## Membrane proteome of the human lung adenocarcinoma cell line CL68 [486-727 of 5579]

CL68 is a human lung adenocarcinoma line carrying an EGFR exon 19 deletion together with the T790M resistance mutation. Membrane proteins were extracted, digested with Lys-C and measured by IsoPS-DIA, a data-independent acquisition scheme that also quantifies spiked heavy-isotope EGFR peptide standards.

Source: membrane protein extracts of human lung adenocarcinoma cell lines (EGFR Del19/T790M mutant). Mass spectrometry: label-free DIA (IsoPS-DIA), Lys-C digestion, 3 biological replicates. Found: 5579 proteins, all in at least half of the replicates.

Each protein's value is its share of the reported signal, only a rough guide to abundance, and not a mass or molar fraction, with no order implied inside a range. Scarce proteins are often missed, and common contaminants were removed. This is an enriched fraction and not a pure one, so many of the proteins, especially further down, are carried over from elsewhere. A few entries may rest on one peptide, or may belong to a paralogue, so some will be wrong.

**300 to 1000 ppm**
gene,accession
ABCC4,O15439
ANK2,Q01484
ARL6IP5,O75915
ATP2A1,O14983
ATP9A,O75110
BCL2L13,Q9BXK5
CANT1,Q8WVQ1
CAPN5,O15484
CCT3,P49368
CCT6A,P40227
COX8A,P10176
DDX5,P17844
ECH1,Q13011
ENO1,P06733
EWSR1,Q01844
FAM162A,Q96A26
FDFT1,P37268
FLNA,P21333
GPR107,Q5VW38
H2AC11/H2AC7/H2AC12/…,P0C0S8
HLA-A,P04439
HSP90AA1,P07900
HSPA6,P17066
IKBIP,Q70UQ0
LBR,Q14739
LPCAT2,Q7L5N7
MFSD10,Q14728
MTCH2,Q9Y6C9
MYH16,Q9H6N6
MYO1D,O94832
NDUFA3,O95167
NDUFB10,O96000
NSF,P46459
NUCB2,P80303
PCDHB12,Q9Y5F1
PDHB,P11177
PDHX,O00330
PLXNA1,Q9UIW2
PREB,Q9HCU5
RAB12,Q6IQ22
RAB21,Q9UL25
RAB8B,Q92930
RAP2B,P61225
RHOA,P61586
RPL10A,P62906
RPL15,P61313
RPL26,P61254
RPL32,P62910
RPL35A,P18077
RPS3A,P61247
SLC17A5,Q9NRA2
SLC27A2,O14975
SLC39A10,Q9ULF5
SLC5A3,P53794
SPTAN1,Q13813
SPTLC2,O15270
SYS1,Q8N2H4
TMEM50B,P56557
TSPAN14,Q8NG11
UBTD1,Q9HAC8
UQCRC2,P22695
UQCRFS1,P47985
VAMP7,P51809
VCP,P55072
VIM,P08670
WFS1,O76024
YES1,P07947

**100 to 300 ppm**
gene,protein_id
ABCB6,Q9NP58
ACAA2,P42765
ACAD9,Q9H845
ACTR2,P61160
ADGRF1,Q5T601
ADGRF5,Q8IZF2
ADGRG1,Q9Y653
AGTRAP,Q6RW13
AHNAK2,Q8IVF2
ALDH3A2,P51648
ALDOA,P04075
ANKLE2,Q86XL3
ANXA13,P27216
APOOL,Q6UXV4
ARF6,P62330
ATP2C1,P98194
ATP6AP2,O75787
BASP1,P80723
C1GALT1,Q9NS00
C1GALT1C1,Q96EU7
CCT4,P50991
CD44,P16070
CD46,P15529
CD55,P08174
CEMIP2,Q9UHN6
CEPT1,Q9Y6K0
CERS2,Q96G23
CHCHD2,Q9Y6H1
CLDN1,O95832
CLGN,O14967
CNNM4,Q6P4Q7
COA3,Q9Y2R0
COMT,P21964
COPA,P53621
COX14,Q96I36
CTNNA1,P35221
CTNNB1,P35222
CTSD,P07339
CUX1,Q13948
CYFIP1,Q7L576
CYP51A1,Q16850
DAG1,Q14118
DDX39A,O00148
DDX46,Q7L014
DHRS7B,Q6IAN0
DHX9,Q08211
DLG1,Q12959
DPAGT1,Q9H3H5
EEF1D,P29692
EHD4,Q9H223
EIF4A1,P60842
EMC3,Q9P0I2
ERAP1,Q9NZ08
ERP44,Q9BS26
ETFB,P38117
EZR,P15311
FNDC3A,Q9Y2H6
GALNT3,Q14435
GCDH,Q92947
GGT1,P19440
GNAI2,P04899
GNB3,P16520
GOLGB1,Q14789
GOLM1,Q8NBJ4
GOSR1,O95249
GPAA1,O43292
H2AX,P16104
HACD2,Q6Y1H2
HADHB,P55084
HIGD1A,Q9Y241
HLA-DMA,P28067
HNRNPA2B1,P22626
HP1BP3,Q5SSJ5
HS2ST1,Q7LGA3
IARS2,Q9NSE4
IGF2R,P11717
ILVBL,A1L0T0
IQGAP3,Q86VI3
ITGA1,P56199
KIAA2013,Q8IYS2
KPNB1,Q14974
KRAS,P01116
KRT19,P08727
KYNU,Q16719
LDHB,P07195
LMF2,Q9BU23
LMNB1,P20700
LNPK,Q9C0E8
LPGAT1,Q92604
LSS,P48449
MACROH2A1,O75367
MAGT1,Q9H0U3
MGST3,O14880
MIA3,Q5JRA6
MMP2,P08253
MRPL20,Q9BYC9
MRPL44,Q9H9J2
MRPL45,Q9BRJ2
MRPS5,P82675
MT-CO2,P00403
MTARC2,Q969Z3
MUC1,P15941
MXRA7,P84157
MYBPC1,Q00872
MYO1C,O00159
NCEH1,Q6PIU2
NDUFC2,O95298
NECTIN2,Q92692
NPM1,P06748
NUP210,Q8TEM1
ORMDL1,Q9P0S3
PCBP2,Q15366
PDHA1,P08559
PGK1,P00558
PGRMC1,O00264
PIGU,Q9H490
PLXND1,Q9Y4D7
PPIC,P45877
PRDX3,P30048
PRDX5,P30044
PSMC2,P35998
PTGS2,P35354
PTTG1IP,P53801
PYCR2,Q96C36
RAB35,Q15286
RAP1A,P62834
RMDN3,Q96TC7
RPL14,P50914
RPL34,P49207
RPLP0,P05388
RPS2,P15880
RPS27,P42677
RSL1D1,O76021
S100A16,Q96FQ6
S100A2,P29034
SCAMP1,O15126
SEC22A,Q96IW7
SERPINE2,P07093
SFT2D3,Q587I9
SLC25A12,O75746
SLC2A10,O95528
SLC33A1,O00400
SLC35F2,Q8IXU6
SMIM20,Q8N5G0
SMPDL3B,Q92485
SRPRA,P08240
STEAP3,Q658P3
STIM1,Q13586
STOM,P27105
STX6,O43752
SUMF2,Q8NBJ7
SYPL1,Q16563
TIMMDC1,Q9NPL8
TM7SF2,O76062
TM7SF3,Q9NS93
TMEM167B,Q9NRX6
TMEM181,Q9P2C4
TMEM184C,Q9NVA4
TMEM214,Q6NUQ4
TMEM223,A0PJW6
TMEM230,Q96A57
TMEM97,Q5BJF2
TMPRSS4,Q9NRS4
TMT1A,Q9H8H3
TMX2,Q9Y320
TNFRSF10A,O00220
TOP1,P11387
TXNDC5,Q8NBS9
UFL1,O94874
UQCRB,P14927
VAMP8,Q9BV40
VAT1,Q99536
VPS45,Q9NRW7
WLS,Q5T9L3
YIPF1,Q9Y548